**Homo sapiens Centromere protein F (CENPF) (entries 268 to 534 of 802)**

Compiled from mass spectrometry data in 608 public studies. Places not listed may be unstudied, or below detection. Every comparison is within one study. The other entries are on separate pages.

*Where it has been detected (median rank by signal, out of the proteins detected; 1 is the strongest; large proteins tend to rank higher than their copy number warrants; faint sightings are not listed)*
• peripheral blood leukemia cells — #2700 of 5800 (1 study)
• esophagus — #2200 of 3800 (2 studies, 1000 to 3500)
• skin fibroblasts — #2300 of 4100 (2 studies, 2000 to 2600)
• LX-2 cells — #3100 of 7300 (2 studies, 2100 to 4100)
• LM3 cells — #2600 of 5300 (1 study)
• iPSC-derived neuronal cells — #3200 of 7600 (1 study)
• HFFF2 cells — #3000 of 6700 (1 study)
• iPSC-derived myoblasts — #2800 of 5700 (1 study)
• A673 cells — #2800 of 5900 (2 studies)
• monocytes — #2000 of 2800 (1 study)
• OMM2.5 cells — #2100 of 3400 (1 study)
• adrenal gland — #2200 of 3600 (1 study)
• Huh7 cells — #3200 of 7600 (7 studies, 1400 to 4400)
• ACHN cells — #2200 of 3400 (1 study)
• blastocyst — #2800 of 5800 (1 study)
• Caco-2 cells (Homo sapiens with Severe acute respiratory syndrome coronavirus 2) — #2700 of 5200 (3 studies, 1600 to 3500)
• OMM2.3 cells — #2200 of 3300 (1 study)
• SW480 cells — #3100 of 6700 (8 studies, middle half 2100 to 3700)
• iPSC-derived microglia — #3100 of 6500 (1 study)
• MOLM-13 cells — #3300 of 7600 (2 studies, 2800 to 3900)
• hematopoietic stem cells — #2300 of 3500 (1 study)
• ME-1 cells — #2900 of 5800 (1 study)
• pancreatic stellate cells — #2600 of 4200 (1 study)
• mammary epithelial and breast cancer cell lines — #2600 of 4300 (1 study)
• PNT1A cells — #2900 of 5300 (1 study)
• OV231 cells — #3400 of 7200 (1 study)
• PC-3 cells — #3500 of 7500 (3 studies, 2400 to 5300)
• T2 cells — #2700 of 4700 (1 study)
• NBL-S cells — #2500 of 3900 (1 study)
• LS174T cells — #3100 of 6000 (1 study)
• hESC-derived organoids — #3400 of 7200 (1 study)
• dental pulp stem cells — #2700 of 4400 (1 study)
• bone marrow plasma cells — #3200 of 5900 (1 study)
• NCI-H660 cells — #4000 of 9500 (1 study)
• LUHMES cells — #2900 of 4700 (2 studies, 2600 to 3100)
• umbilical vein endothelial cells — #3400 of 6500 (1 study)
• cancer-associated fibroblasts — #3300 of 6400 (1 study)
• Huh1 cells — #3200 of 5900 (2 studies, 1400 to 5000)
• BE(2)-C cells — #3100 of 5400 (2 studies, 2400 to 3800)
• NCI-H1975 cells — #3800 of 7900 (1 study)
• CuFi-5 cells — #2600 of 3700 (1 study)
• NCI-H2030 cells — #3400 of 6500 (2 studies, 2900 to 3900)
• BLM cells — #3800 of 7700 (1 study)
• H460 cells — #3000 of 4800 (2 studies, 1800 to 4200)
• MelJuSo cells — #3600 of 6700 (1 study)
• diffuse intrinsic pontine glioma cells — #2800 of 4100 (1 study)
• pancreatic cancer cells — #3500 of 6300 (3 studies, 1300 to 4100)
• hCMEC/D3 cells — #3300 of 5500 (2 studies, 2200 to 4400)
• KM12 cells — #3700 of 6700 (1 study)
• OPM-2 cells — #4100 of 8100 (1 study)
• iPSC-derived midbrain progenitor cells — #3700 of 6700 (1 study)
• mesangial cells — #3700 of 6800 (1 study)
• HFF-1 cells (Homo sapiens with Human betaherpesvirus 5) — #3200 of 5100 (1 study)
• KM12SM cells — #3700 of 6700 (1 study)
• induced neurons — #3500 of 5900 (3 studies, 2200 to 4900)
• KM12C cells — #3800 of 6800 (1 study)
• PEO1 cells — #3700 of 6300 (1 study)
• QBI-293 cells — #3900 of 7000 (1 study)
• Huh7 cells (Homo sapiens with SARS coronavirus) — #3800 of 6500 (1 study)
• pericytes (Homo sapiens with Severe acute respiratory syndrome coronavirus 2) — #3800 of 6500 (1 study)
• LPS141 cells — #4300 of 8200 (1 study)
• H1299 cells — #4200 of 7500 (2 studies, 4100 to 4200)
• Burkitt lymphoma tumor — #3400 of 4900 (1 study)
• AC16 cells — #3900 of 6500 (2 studies, 3600 to 4300)
• breast — #3800 of 5900 (1 study)
• DU145 cells — #3900 of 6200 (2 studies, 3600 to 4100)
• tumor — #3900 of 6200 (1 study)
• pericytes (Homo sapiens with Human immunodeficiency virus 1 with Severe acute respiratory syndrome coronavirus 2) — #4000 of 6500 (1 study)
• CD8+ CAR-T cells — #4000 of 6400 (1 study)
• pluripotent stem cells — #3800 of 5600 (1 study)
• ovarian tumor — #4500 of 8100 (2 studies, 4300 to 4700)
• NCI-H1568 cells — #4200 of 7200 (1 study)
• peripheral blood AML blasts — #3800 of 5500 (1 study)
• A431 cells — #4500 of 8000 (2 studies, 4100 to 5000)
• OV81.2 cells — #4300 of 7200 (1 study)
• retinal pigment epithelium — #4300 of 7100 (1 study)
• iPSC-derived cardiac cells — #4300 of 6800 (1 study)
• lymphoma cell lines — #5000 of 9100 (1 study)
• medulloblastoma — #4400 of 7200 (1 study)
• LNCaP cells — #4600 of 7600 (2 studies, 3500 to 5700)
• SK-MEL-147 cells — #4700 of 8000 (1 study)
• LP-1 cells — #4800 of 8100 (1 study)
• iPSC-derived neural cells — #5000 of 8300 (1 study)
• H441 cells — #4900 of 7700 (2 studies, 4700 to 5000)
• Merkel cell carcinoma xenograft tumor (Homo sapiens with Mus musculus) — #5800 of 11000 (1 study)
• HUVEC — #5000 of 7700 (2 studies, 3600 to 6400)
• SW1463 cells — #5600 of 8600 (1 study)

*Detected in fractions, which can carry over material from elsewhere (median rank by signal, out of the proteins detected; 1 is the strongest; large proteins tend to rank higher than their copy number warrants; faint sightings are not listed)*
• Huh7 cells, nucleus — #44 of 4200 (1 study)
• RPE1 cells, chromatin — #60 of 4600 (1 study)
• fibroblasts, nucleus (Homo sapiens with Murine respirovirus) — #100 of 6600 (1 study)
• fibroblasts, nucleus — #120 of 6600 (1 study)
• HAP1 cells, mitochondria — #83 of 2700 (1 study)
• T98G cells, culture medium — #56 of 450 (1 study)
• HEK293 cells, chromatin — #270 of 4500 (1 study)
• fibroblasts, organelles — #340 of 6700 (1 study)
• PANC-1 cells, culture medium — #220 of 2800 (1 study)
• fibroblasts, organelles (Homo sapiens with Murine respirovirus) — #390 of 6700 (1 study)
• HAP1 cells, nucleus — #250 of 2400 (1 study)
• MCF-7 cells, extracellular vesicles — #240 of 2000 (1 study)
• MIA PaCa-2 cells, culture medium — #380 of 2600 (2 studies, 290 to 470)
• SU-DHL-5 cells, chromatin — #500 of 3400 (1 study)
• U2OS cells, microtubule-enriched residue — #490 of 2800 (1 study)
• HEK293 cells, Sarkosyl-soluble fraction — #580 of 3300 (1 study)
• REH cells, nucleus — #400 of 1400 (1 study)
• fibroblasts, cytosol — #940 of 6100 (1 study)
• U2OS cells, chromatin — #780 of 4100 (2 studies, 690 to 870)
• fibroblasts, cytosol (Homo sapiens with Murine respirovirus) — #980 of 5900 (1 study)
• K562 cells, NP-40-soluble fraction — #1000 of 5400 (1 study)
• Jurkat cells, extracellular vesicles — #930 of 4600 (1 study)
• KBM-7 cells, chromatin — #790 of 3200 (1 study)
• LAPC-4 cells, extracellular vesicles — #1100 of 5600 (1 study)
• HEK293 cells, mitochondria — #950 of 4200 (1 study)
• HEK293 cells, nucleoplasm — #950 of 3700 (2 studies, 690 to 1200)
• HEK293T cells, microsomes — #1300 of 6400 (1 study)
• SW480 cells, culture medium — #1300 of 5100 (1 study)
• PC-3 cells, membranes — #1200 of 4600 (1 study)
• Huh7 cells, cytoplasm — #1400 of 5700 (1 study)
• HBEC34-KT cells, culture medium — #1500 of 5000 (1 study)
• glioblastoma cells, mitochondria-associated membranes — #2200 of 7500 (1 study)

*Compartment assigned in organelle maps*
• chromatin — U2OS cells
• mitochondrion (UniProt gives cytoplasm and perinuclear region) — NCI-H1975 cells, HEK293 cells

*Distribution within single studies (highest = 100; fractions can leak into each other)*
• bone cancer cell lines 100, endometrium cancer cell lines 76, esophagus cancer cell lines 63, autonomic ganglia cancer cell lines 62, down to pleura cancer cell lines 19
• HCC1599 cells 100, HCC1937 cells 96, MDA-MB-453 cells 78, MDA-MB-231 cells 73, down to HCC2157 cells 36
• embryoid bodies 100, induced pluripotent stem cells 79, foreskin fibroblasts 35
• OCI-AML3 cells 100, OCI-AML2 cells 97, RS4;11 cells 90, SKM-1 cells 85, down to MOLM-13 cells 7
• SK-N-AS cells 100, Jurkat cells 94, HEK293T cells 69, CAL-33 cells 46
• NCI-H1975 cells 100, SK-MEL-2 cells 98, BLM cells 93, NCI-H2030 cells 89, down to MCF7 cells 26
• PANC-1 cells 100, MIA PaCa-2 cells 88, SW1990 cells 57, Panc 10.05 cells 45, down to AsPC-1 cells 37
• GIN8 cells 100, GIN31 cells 66, astrocytes 50, GIN28 cells 28
• fractions of neural stem cells: nucleus 100, whole 26, cytosol 18
• fractions of HEK293T cells: whole 100, SEC61b-positive ER membrane vesicles 90, microsomes 50

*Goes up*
• human 22Rv1 prostate cancer cells | long-term zinc treatment vs untreated | 1.9x (n=3)
• human A673 Ewing sarcoma cells with doxycycline-inducible EWSR1-FLI1 shRNA | doxycycline-induced EWSR1-FLI1 knockdown vs untreated | 1.8x (n=3)
• primary B cells isolated from human peripheral blood and cultured | EBV infection (4 days) vs uninfected | 7.1x (n=3)
• primary B cells isolated from human peripheral blood and cultured | EBV infection (7 days) vs uninfected | 6.3x (n=3)
• primary B cells isolated from human peripheral blood and cultured | EBV infection (14 days) vs uninfected | 5.8x (n=3)
• primary B cells isolated from human peripheral blood and cultured | EBV infection (28 days) vs uninfected | 5.3x (n=3)
• cultured human cells | STM METTL3 inhibitor vs DMSO | 1.4x (n=4)
• FACS-sorted erythroid cells from in vitro differentiation of human CD34+ hematopoietic stem and progenitor cells | polychromatophilic stage vs late basophilic stage | 1.8x (n=4)
• human fibroblast cells | Sendai virus (6 h) vs uninfected | 1.3x (n=2)
• human fibroblast cells | Sendai virus (8 h) vs uninfected | 1.4x (n=2)
• human HCT-116 colon cancer cells | CB039 (24 h) vs DMSO | 1.7x (n=4)
• human HCT116 cells | indisulam (24 h) vs DMSO | 2.6x (n=6)
• human HEK293 cells | MG132 vs untreated, in Tim8b knockout | 1.8x (n=3)
• mitoplasts from human HEK293 cells | ATPAF1, ATPAF2 and FMC1 triple knockout vs wild type | 1.5x (n=2)
• human HEK293T cells | MLN4924 (2 µM, 24 h) vs DMSO | 2x (n=3)
• human HEK293T cells | chronic heat stress 39 °C for 1 day vs 37 °C, wild type | 3.5x (n=3)
• human HEK293T cells | chronic heat stress 39 °C for 1 day vs 37 °C, Hsp90α knockout | 1.9x (n=3)
• FBXO31-knockout human HEK293T cells carrying Shield-1-inducible DD-FLAG-FBXO31 | FBXO31 D334N vs wild-type FBXO31, both induced with Shield-1 for 12 h | 1.3x (n=3)
• human HEK293T cells | MG132 vs DMSO in complete medium | 3x (n=4)
• human HEK293T cells | MLN4924 vs DMSO in complete medium | 2.7x (n=4)
• human HEK293T cells | MG132 vs DMSO in cysteine-free medium | 2x (n=4)
• human HEK293T cells | MLN4924 vs DMSO in cysteine-free medium | 2.4x (n=4)
• human hematopoietic stem cells cultured ex vivo | day 11 vs day 7 of culture | 3x (n=4)
• human HFF-1 foreskin fibroblasts | HCMV infection (48 h) vs mock, in wild-type cells | 7.8x (n=4)
• human HFF-1 foreskin fibroblasts | HCMV infection (72 h) vs mock, in wild-type cells | 4.1x (n=4)
• human HMC3 microglial cells | Torin2 (24 h) vs DMSO | 2.1x (n=3)
• human hTERT-RPE-1 cells synchronised with palbociclib | 6 h (S phase) vs 0 h after release from palbociclib arrest | 1.8x (n=2)
• human hTERT-RPE-1 cells synchronised with palbociclib | 10 h (G2) vs 0 h after release from palbociclib arrest | 3.1x (n=2)
• human hTERT-RPE-1 cells synchronised with palbociclib | 15 h (M/early G1) vs 0 h after release from palbociclib arrest | 4.1x (n=2)
• human IMR90 lung fibroblasts | 8 uM Bortezomib (4 h) vs untreated, proliferative cells | 1.8x (n=4)
• human IMR90 lung fibroblasts | 8 uM Bortezomib (4 h) vs untreated, senescent cells | 1.7x (n=4)
• day-12 induced neurons derived from human H9 embryonic stem cells | FAM134A/B/C, TEX264 and CCPG1 quintuple knockout vs wild type | 1.6x (n=3)
• day-12 induced neurons derived from human H9 embryonic stem cells | CCPG1 loss added to FAM134A/B/C and TEX264 quadruple knockout (quintuple vs quadruple knockout) | 1.5x (n=3)
• day-12 induced neurons derived from human H9 embryonic stem cells | ATG12 knockout vs wild type | 1.4x (n=3)
• human induced pluripotent stem cells 201B7 vs human dermal fibroblasts HDF1388 in culture | iPSC 201B7 vs parental dermal fibroblasts | 3x (n=3)
• small extracellular vesicles from the supernatant of human iPSC-derived astrocytes | JC polyomavirus infection (day 14) vs mock infection | quantified only in JCPyV D14 (n=4)
• small extracellular vesicles from the supernatant of human iPSC-derived astrocytes | JC polyomavirus infection (day 21) vs mock infection | quantified only in JCPyV D21 (n=4)
• small extracellular vesicles from the supernatant of human iPSC-derived astrocytes | JC polyomavirus infection (day 28) vs mock infection | quantified only in JCPyV D28 (n=4)
• human induced pluripotent stem cells differentiated into keratinocytes in culture | passage 0 vs day 17 of differentiation | 2x (n=5)
• human KOLF2.1J iPSCs differentiated into neurons in culture | day 21 of neuronal differentiation vs undifferentiated iPSCs | 2.3x (n=5)
• human KOLF2.1J iPSCs differentiated into neurons in culture | day 28 of neuronal differentiation vs undifferentiated iPSCs | 1.8x (n=5)
• human K029A melanoma cells | pitavastatin plus GGPP vs pitavastatin alone, in BRAF-inhibitor resistant cells | 2x (n=3)
• human K562 cells separated by centrifugal elutriation | G2 phase vs G1 phase | 1.5x (n=3)
• human KGN granulosa tumor cells | PUM2 siRNA vs non-targeting siRNA | 1.6x (n=3)
• early-stage non-small cell lung cancer tumours | squamous cell carcinoma vs adenocarcinoma | 1.5x (n=32)
• early-stage non-small cell lung cancer tumours | large cell carcinoma vs adenocarcinoma | 1.4x (n=22)
• early-stage non-small cell lung cancer tumours | large cell neuroendocrine carcinoma vs adenocarcinoma | 3.1x (n=10)
• human MDA-MB-231 triple-negative breast cancer cells | cisplatin-resistant vs cisplatin-sensitive | 1.9x (n=3)
• human MDA-MB-231 breast cancer cells | CX-5461 (18 h) vs untreated | 3.4x (n=5)
• human MDA-MB-231 triple-negative breast cancer cells | TR-57 (150 nM, 48 h) vs DMSO vehicle | 1.5x (n=11)
• human MDA-MB-435 cells | CPYPP (10 µM, 24 h) vs untreated | quantified only in CPYPP (n=2)
• human MEL202 uveal melanoma cells with SF3B1 R625G mutation | talazoparib (50 nM, 48 h) vs DMSO | 2.1x (n=3)
• human MEL202 R625G-DEG (SF3B1 revertant, degron knock-in) uveal melanoma cells | talazoparib (50 nM, 48 h) vs DMSO | 1.3x (n=2)
• human OV81.2 ovarian cancer cells | wheldone (1 µM, 24 h) vs DMSO | 1.6x (n=3)
• human PaTu-8902 pancreatic cancer cells | 5 uM brequinar (24 h) vs DMSO | 1.5x (n=3)
• human PSN1 pancreatic cancer cells | JNJ-64619178 plus indisulam (96 h) vs DMSO | 1.7x (n=8)
• human RD embryonal rhabdomyosarcoma cells | STAU1 knockdown vs control | 2.5x (n=3)
• human SK-N-BE2 neuroblastoma cells | VZV infection (30 h) vs uninfected | 1.6x (n=4)
• human U251 glioblastoma cells | 10 µM L41 (72 h) vs untreated | 1.6x (n=3)
• human U251 glioblastoma cells | 10 µM ALGERNON (72 h) vs untreated | 2.7x (n=3)
• human U251 glioblastoma cells carrying doxycycline-inducible shRNA | DYRK1A knockdown (doxycycline 72 h) vs same cells without doxycycline | 2.6x (n=3)
• urine of adult people | CKD stage 5 vs healthy controls | 25x (n=6)

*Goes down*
• human 1BR3-hTERT immortalized fibroblasts | 6 Gy irradiation (48 h) vs untreated, in PBRM1 knockout cells | 3.4x (n=2)
• human 22Rv1 prostate cancer cells | PeS-9 (4 µM, 48 h) vs DMSO vehicle | 3x (n=3)
• human A375 melanoma cells | gemcitabine plus JNK-IN-8 vs gemcitabine alone | 1.5x (n=3)
• human A375 melanoma cells | vemurafenib (24 h) vs untreated | 2.6x (n=3)
• human A375 melanoma cells | riboflavin-deficient vs 1 µM riboflavin medium, 144 h | 2.5x (n=5)
• BRAF-inhibitor-resistant human A375R melanoma cells selected with PLX4032 | CR-1-31-B (10 nM, 36 h) vs DMSO | 1.8x (n=4)
• human A431 epidermoid carcinoma cells | gefitinib (24 h) vs untreated, both with control siRNA | 1.3x (n=3)
• human A431 epidermoid carcinoma cells | gefitinib (48 h) vs untreated, both with control siRNA | 1.6x (n=3)
• human A549 cells | PR8 wild-type influenza A virus infection vs mock | 1.8x (n=6)
• human A549 cells | NS1 G184R vs NS1 G184 virus (F103/M106 background) | 3.9x (n=6)
• human A549 lung adenocarcinoma cells | bleomycin (60 ug/mL, 72 h) vs DMSO control | quantified only in DMSO control (n=5)
• human A549 lung epithelial cells | A. baumannii outer membrane vesicles (100 μg/ml, 3 h) vs PBS | 1.4x (n=5)
• human A549 cells | influenza A virus infection (18 h) vs mock | 2x (n=3)
• human A549 lung carcinoma cells | cisplatin vs dimethylformamide vehicle | 1.6x (n=5)
• human A549-ACE2 cells | SARS-CoV-2 infection (24 h) vs mock | quantified only in mock 24 h (n=4)
• human A549-ACE2 cells | SARS-CoV-2 infection (24 h) vs uninfected | 1.5x (n=2)
• human Calu-3 cells | SARS-CoV-2 infection (24 h) vs mock | 1.4x (n=3)
• primary human CD4 T cells | 100 U interferon-beta vs vehicle at time point 7 | 1.5x (n=4)
• primary chronic lymphocytic leukemia B cells from peripheral blood of patients, cultured ex vivo | 12 h after BCR stimulation vs before stimulation | 2.9x (n=6)
• 10-week cortical organoids differentiated from human induced pluripotent stem cells vs human induced pluripotent stem cells (UCLiOO017-A-1 line) | cortical organoids (IDMA medium) vs undifferentiated iPSCs | quantified only in iPSC (n=3)
• human neural stem cells differentiated in culture for 14 days vs human neural stem cells in culture | 14 days of differentiation (PBS) vs undifferentiated | 1.6x (n=3)
• embryoid bodies differentiated from human HS980 embryonic stem cells vs human HS980 embryonic stem cells | embryoid body differentiation vs undifferentiated stem cells | 1.5x (n=3)
• FACS-sorted erythroid cells from in vitro differentiation of human CD34+ hematopoietic stem and progenitor cells | orthochromatic stage vs polychromatophilic stage | 1.6x (n=4)
• patient-derived GNS166 glioma stem cells cultured as adherent neural stem cell cultures | 5 µM FRB44 vs untreated | 2.5x (n=4)
• patient-derived GNS166 glioma stem cells cultured as adherent neural stem cell cultures | 5 µM FRB56 vs untreated | 2.5x (n=4)
• human Hap1 cells | chloroquine vs untreated | 1.4x (n=2)
• human HCC827 lung adenocarcinoma cells | gefitinib-resistant HCC827/GR vs parental HCC827 | quantified only in HCC827 parental (n=3)
• human HCCLM3 hepatocellular carcinoma cells | TGFB1 (10 ng/mL, 48 h) vs untreated | 2.8x (n=3)
• human HEK293 cells | BI03058451 (1 µM, 24 h) vs DMSO | 1.8x (n=3)
• human HEK293 cells | cycloheximide (100 µg/ml, 24 h) vs DMSO | 2x (n=3)
• human HEK293 cells | CC-885 (1 µM, 24 h) vs DMSO | 1.7x (n=3)
• human HEK293T cells | POMGNT1 knockout vs wild type | 3.2x (n=5)
• human HMC3 microglial cells | narciclasine (24 h) vs DMSO | 2.1x (n=3)
• human Hs578T breast cancer cells | CD44 siRNA knockdown vs control | 2.6x (n=3)
• human HT-1080 fibrosarcoma cells | RSL3 vs vehicle (DMSO) | 1.5x (n=3)
• human HT29 colorectal cancer cells | PHD2 and GSTP1 double knockout vs control | 2.2x (n=3)
• human Huh7 hepatoma cells | 10 mM FAC with copper vs untreated | 1.5x (n=4)
• human Huh7.5 hepatoma cells transduced with lentivirus | Zika virus infection vs mock, in empty-vector control cells | quantified only in control mock (n=4)
• human Huh7.5 hepatoma cells transduced with lentivirus | dengue virus 2 infection vs mock, in empty-vector control cells | quantified only in control mock (n=5)
• NP-40-insoluble fraction of human IMR90 lung fibroblasts | replicative senescent vs proliferative | 1.6x (n=4)
• NP-40-soluble fraction of human IMR90 lung fibroblasts | replicative senescent vs proliferative | 1.9x (n=4)
• NP-40-soluble fraction of human IMR90 lung fibroblasts | replicative senescent vs proliferative, both ATP-supplemented | 2.2x (n=4)
• total lysate of human IMR90 lung fibroblasts | replicative senescent vs proliferative | 1.8x (n=4)
• proliferative early-passage human IMR90 lung fibroblasts | Inflachromene (5 days) vs untreated | quantified only in untreated (n=3)
• proliferative early-passage human IMR90 lung fibroblasts | serum starvation (0.01% FBS, 1 day) vs complete medium | 2.2x (n=3)
• proliferative early-passage human IMR90 lung fibroblasts | hydrogen peroxide (2 h, lysed 24 h later) vs untreated | 1.6x (n=3)
• human IMR90 lung fibroblasts | replicative senescence vs proliferative cells | 1.8x (n=4)
• induced hepatocytes differentiated from human iPSCs in culture vs human induced pluripotent stem cells | induced hepatocytes vs iPSCs, both control | 2x (n=5)
• human hiPSC-derived Ngn2-induced neurons vs human hiPSCs | Ngn2-induced neurons (18 days) vs hiPSCs | 10x (n=2)
• H9 human embryonic stem cells differentiating into induced neurons by NGN2 induction | day 1 vs day 0 of neuronal differentiation | 1.5x (n=2)
• H9 human embryonic stem cells differentiating into induced neurons by NGN2 induction | day 2 vs day 0 of neuronal differentiation | 1.9x (n=2)
• H9 human embryonic stem cells differentiating into induced neurons by NGN2 induction | day 4 vs day 0 of neuronal differentiation | 2.9x (n=2)
• H9 human embryonic stem cells differentiating into induced neurons by NGN2 induction | day 6 vs day 0 of neuronal differentiation | 2.5x (n=2); this study has 3 more such comparisons
• human iPSC-derived cells carrying doxycycline-inducible NGN2, cultured feeder-free | day 7 of neuronal induction vs undifferentiated iPSCs | quantified only in iPSC (n=3)
• human iPSC-derived cells carrying doxycycline-inducible NGN2, cultured feeder-free | day 14 of neuronal induction vs undifferentiated iPSCs | 7.9x (n=3)
• human iPSC-derived cardiomyocytes | day 60 vs day 5 of maturation, wild type | 12x (n=3)
• human iPSC-derived cardiomyocytes | day 60 vs day 5 of maturation, cTnC D65A mutant | 7.1x (n=3)
• human induced pluripotent stem cells differentiated into keratinocytes in culture | day 17 of differentiation vs day 0 | 5.3x (n=5)
• human NGN3-inducible iPSC-derived neurons (NGN3m line) differentiated in culture | day 5 vs day 0 of doxycycline-induced NGN3 differentiation | 50x (n=3)
• human NGN3-inducible iPSC-derived neurons (NGN3m line) differentiated in culture | day 5 vs day 3 of doxycycline-induced NGN3 differentiation | 37x (n=3)
• human Ff-I01 iPSCs differentiated into hepatocyte-like cells in 2D culture | day 4 of differentiation vs day 0 iPSCs | 5.7x (n=2)
• human Ff-I01 iPSCs differentiated into hepatocyte-like cells in 2D culture | day 7 of differentiation vs day 0 iPSCs | 3.6x (n=3)
• human Ff-I01 iPSCs differentiated into hepatocyte-like cells in 2D culture | day 9 of differentiation vs day 0 iPSCs | 2.3x (n=3)
• human Ff-I01 iPSCs differentiated into hepatocyte-like cells in 2D culture | day 11 of differentiation vs day 0 iPSCs | 4.5x (n=3); this study has 3 more such comparisons
• human K029A melanoma cells | chronic BRAF-inhibitor resistant vs parental, both DMSO-treated | 2x (n=3)
• lysosomes isolated by Lyso-IP from human K562 CRISPRi cells (total lysosomal extract) | MYLIP knockdown vs non-targeting control | 1.4x (n=3)
• lysosomes isolated by Lyso-IP from human K562 CRISPRi cells (total lysosomal extract) | ATP6V1E1 knockdown vs non-targeting control | 1.6x (n=3)
• human K562 chronic myeloid leukemia cells and their imatinib-resistant derivative ImR | imatinib vs untreated in K562 | 1.4x (n=4)
• immortalized human KM155C25 skeletal muscle satellite cells | differentiation day 1 (24 h) vs proliferating myoblasts (day -1) | 2.4x (n=3)
• immortalized human KM155C25 skeletal muscle satellite cells | differentiation day 2 (48 h) vs proliferating myoblasts (day -1) | 3.9x (n=3)
• immortalized human KM155C25 skeletal muscle satellite cells | differentiation day 3 (72 h) vs proliferating myoblasts (day -1) | 3.8x (n=3)
• immortalized human KM155C25 skeletal muscle satellite cells | differentiation day 4 (96 h) vs proliferating myoblasts (day -1) | 4.1x (n=3)
• human LNCaP cells | compound T (48 h) vs DMSO | 4.5x (n=3)
• human LUHMES cells differentiated towards neurons in culture | day 15 of differentiation vs day 0, wild type | 7.7x (n=3)